Rattus norvegicus Bmp10 Bone morphogenetic protein 10

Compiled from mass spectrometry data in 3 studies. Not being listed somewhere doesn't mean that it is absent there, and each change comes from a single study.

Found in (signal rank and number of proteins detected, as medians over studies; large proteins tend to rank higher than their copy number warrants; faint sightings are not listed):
• left atrium	rank 200 of 5600 (1 study)
• right atrium	rank 390 of 5700 (1 study)
• heart	rank 1700 of 3200 (2 studies, 1200 to 2100)